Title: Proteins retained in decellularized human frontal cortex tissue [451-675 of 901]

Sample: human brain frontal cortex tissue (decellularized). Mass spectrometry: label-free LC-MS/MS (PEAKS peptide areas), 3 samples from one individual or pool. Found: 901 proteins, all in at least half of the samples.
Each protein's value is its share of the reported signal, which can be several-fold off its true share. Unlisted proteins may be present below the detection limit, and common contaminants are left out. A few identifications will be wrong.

Gene	Share (%)	Detected in
NME2	0.026	3/3
MCCC1	0.026	2/3
PARP1	0.026	3/3
HADHA	0.025	3/3
ALDOC	0.025	3/3
DNAH8	0.025	3/3
TUBAL3	0.025	3/3
ARF3	0.025	3/3
DPP6	0.025	3/3
CYRIB	0.025	3/3
CCT2	0.025	3/3
FYN	0.025	3/3
PDHA1	0.025	3/3
MYO18A	0.024	3/3
ATP5PF	0.024	3/3
RTN4	0.024	3/3
SLK	0.024	3/3
FARP1	0.024	3/3
HNRNPK	0.024	3/3
PIP4K2A	0.024	3/3
CLTA	0.024	2/3
CARNS1	0.024	3/3
PDE2A	0.024	3/3
PSMC6	0.024	3/3
TMOD2	0.024	3/3
TBCB	0.024	3/3
PEA15	0.023	3/3
NIPSNAP1	0.023	3/3
NDUFS2	0.023	3/3
UQCRB	0.023	3/3
CLASP1	0.023	3/3
NDUFC2	0.023	3/3
MAP2K2	0.023	3/3
MLF2	0.022	2/3
HEPACAM	0.022	3/3
ALDH5A1	0.022	3/3
ATP6V1D	0.022	3/3
DOCK1	0.022	3/3
MAPK9	0.022	3/3
P4HB	0.022	3/3
PDCD6IP	0.022	2/3
KIF2A	0.022	3/3
MRI1	0.022	2/3
OXCT1	0.022	3/3
RPH3A	0.022	3/3
ACLY	0.022	2/3
MOBP	0.021	3/3
NDUFA12	0.021	2/3
CCT8	0.021	3/3
APOE	0.021	3/3
DDX17	0.021	3/3
ATAT1	0.021	3/3
PPME1	0.021	3/3
NDUFA8	0.021	3/3
SLC3A2	0.021	3/3
PSAT1	0.021	3/3
CTNNB1	0.021	3/3
RAP1A	0.021	3/3
CDK5	0.021	3/3
SEPTIN3	0.021	3/3
NME1	0.021	3/3
IQSEC1	0.02	3/3
ARL8B	0.02	3/3
YES1	0.02	3/3
ANLN	0.02	2/3
VPS35	0.02	3/3
OLA1	0.02	2/3
DLAT	0.02	3/3
HSPB1	0.02	3/3
PRDX2	0.019	3/3
MIEN1	0.019	2/3
GAP43	0.019	3/3
JAK1	0.019	2/3
FARSA	0.019	3/3
NDUFB9	0.019	3/3
PTPRA	0.019	2/3
FRYL	0.019	3/3
ACTN4	0.019	3/3
CORO1A	0.019	3/3
CALR	0.019	3/3
DOCK5	0.019	2/3
PIP4K2B	0.019	3/3
ENO2	0.019	3/3
NPM1	0.019	3/3
UGT8	0.018	3/3
RAP1B	0.018	3/3
PCBP2	0.018	3/3
HSPE1	0.018	3/3
CAMK1D	0.018	3/3
SAMM50	0.018	2/3
RAP1GDS1	0.018	3/3
PGRMC1	0.018	3/3
DLG2	0.018	3/3
AGL	0.018	3/3
SFXN3	0.018	3/3
PDXP	0.018	2/3
VARS1	0.017	3/3
IQGAP1	0.017	2/3
PPP1CA	0.017	2/3
GATD3	0.017	3/3
GJA1	0.017	3/3
NEGR1	0.017	3/3
PTPRS	0.017	3/3
RPS3	0.017	2/3
MAPRE3	0.017	3/3
COL6A1	0.016	2/3
CPNE6	0.016	3/3
CSE1L	0.016	3/3
MYH4	0.016	3/3
NIPSNAP2	0.016	3/3
IPO9	0.016	3/3
RTCB	0.016	3/3
SBF1	0.016	3/3
DPYSL4	0.016	3/3
HYOU1	0.016	3/3
PPP3R1	0.016	2/3
SCN2A	0.015	3/3
DLST	0.015	2/3
TLN2	0.015	3/3
OMG	0.015	2/3
HNRNPA3	0.015	3/3
DAAM2	0.015	3/3
HNRNPR	0.015	3/3
ARPC2	0.015	3/3
SLC2A3	0.015	3/3
SLC2A14	0.015	3/3
GRIPAP1	0.015	3/3
NPEPPS	0.015	3/3
SARS2	0.015	2/3
CLTB	0.015	3/3
OPTN	0.015	3/3
NDRG2	0.015	3/3
VPS29	0.014	2/3
TINAGL1	0.014	3/3
H1-0	0.014	3/3
GRIA2	0.014	3/3
PSMC2	0.014	3/3
ARHGEF11	0.014	2/3
NDUFA2	0.014	2/3
NDUFS5	0.014	2/3
AQP4	0.014	3/3
CCT4	0.014	3/3
PCLO	0.014	2/3
HSPA4L	0.014	3/3
PPIB	0.013	3/3
PCBP1	0.013	2/3
NAP1L1	0.013	3/3
HAPLN2	0.013	2/3
HSPG2	0.013	3/3
LRPPRC	0.013	3/3
PPP3CA	0.013	3/3
AP2S1	0.013	2/3
LASP1	0.013	3/3
LONP1	0.013	3/3
CAPRIN1	0.013	2/3
IL17RD	0.013	2/3
FKBP4	0.013	2/3
TCP1	0.012	3/3
HMOX2	0.012	3/3
MPP2	0.012	3/3
LY6H	0.012	2/3
HNRNPDL	0.012	3/3
ACOT7	0.012	2/3
FGB	0.012	2/3
GIT1	0.012	2/3
NCKAP1	0.012	3/3
PPFIA3	0.012	3/3
DARS1	0.012	2/3
HADHB	0.012	3/3
PANK4	0.012	3/3
PTPA	0.012	3/3
EIF4H	0.012	3/3
SIRT2	0.012	2/3
PGK1	0.012	3/3
NDUFA5	0.012	2/3
RPL6	0.012	3/3
ATP6V1H	0.012	2/3
HNRNPA0	0.012	3/3
IPO7	0.012	2/3
GPM6A	0.012	3/3
LDHA	0.011	3/3
RPS15A	0.011	2/3
MSN	0.011	2/3
MBOAT7	0.011	2/3
NDRG4	0.011	2/3
ATP5F1D	0.011	2/3
HSPA5	0.011	3/3
GNL1	0.011	3/3
ARPC4	0.011	3/3
ENPP6	0.011	3/3
SYNGR3	0.011	3/3
PRNP	0.011	3/3
BCAP31	0.011	3/3
TRIO	0.011	3/3
HNRNPF	0.011	3/3
EIF5A	0.011	3/3
HSPA4	0.011	2/3
CISD1	0.01	2/3
DECR1	0.01	3/3
RPN2	0.01	3/3
KCTD12	0.01	3/3
EMD	0.01	3/3
CCT3	0.01	3/3
FLNA	0.01	3/3
MAPK3	0.01	3/3
ARF4	0.01	2/3
PRKACB	0.01	3/3
SKP1	0.01	2/3
NAPA	0.01	2/3
FGG	0.0099	3/3
HNRNPH3	0.0099	2/3
ATP6V1F	0.0098	2/3
USP9X	0.0098	3/3
C3	0.0096	2/3
PPP3CB	0.0096	3/3
NCEH1	0.0094	3/3
PIP5K1C	0.0094	2/3
GDAP1	0.0093	2/3
ACAT1	0.0093	3/3
RPLP2	0.0093	2/3
STOM	0.0092	3/3
C1QBP	0.0091	2/3
MAP2K4	0.0091	3/3
GARS1	0.0091	2/3
CYFIP2	0.009	3/3